## At1g76200 (NADH dehydrogenase [ubiquinone] 1 beta subcomplex subunit 2), Arabidopsis thaliana

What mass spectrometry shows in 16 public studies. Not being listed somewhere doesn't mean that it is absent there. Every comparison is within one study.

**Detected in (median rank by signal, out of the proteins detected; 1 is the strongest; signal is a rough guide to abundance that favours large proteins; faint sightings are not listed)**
- mature pollen [rank 1300 of 3700 (1 study)]
- seedling [rank 2000 of 4000 (3 studies, 740 to 2300)]
- whole plant [rank 2600 of 6300 (3 studies, 1600 to 4200)]
- leaf [rank 2200 of 4300 (1 study)]
- root [rank 3100 of 7100 (4 studies, 1400 to 4400)]
- seed [rank 4900 of 7800 (1 study)]

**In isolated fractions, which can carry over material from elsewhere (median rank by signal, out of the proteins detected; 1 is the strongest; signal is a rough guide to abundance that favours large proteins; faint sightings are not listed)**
- root, plasma membrane [rank 1200 of 4800 (1 study)]

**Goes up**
- 6-day-old Arabidopsis thaliana Col-0 seedlings | lincomycin vs untreated, in Col-0 | 5.1× (n=3)
- 6-day-old Arabidopsis thaliana gun1-102 mutant seedlings | lincomycin vs untreated, in gun1-102 mutant | 2.9× (n=3)

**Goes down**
- 8-day-old dark-grown seedlings of Arabidopsis thaliana | lon1-1 mutant vs wild type Col-0 | 2.8× (n=3)

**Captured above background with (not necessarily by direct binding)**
- streptavidin pull-downs of mitochondria from Arabidopsis thaliana root cell cultures | MTF BirA mitochondrial pull-down vs wild-type control pull-down | 2.1× (n=3)